**RGD1566085 (Similar to pyridoxal (pyridoxine, vitamin B6) kinase) in Rattus norvegicus**

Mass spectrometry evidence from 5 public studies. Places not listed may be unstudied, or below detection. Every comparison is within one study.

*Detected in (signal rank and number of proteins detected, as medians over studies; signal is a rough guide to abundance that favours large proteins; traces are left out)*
neurointermediate lobe of pituitary; rank 1600 of 7400 (2 studies, 1100 to 2000)
urine; rank 1200 of 1900 (1 study)
heart left ventricle; rank 2100 of 3300 (1 study)
PC12 cells; rank 2300 of 3600 (1 study)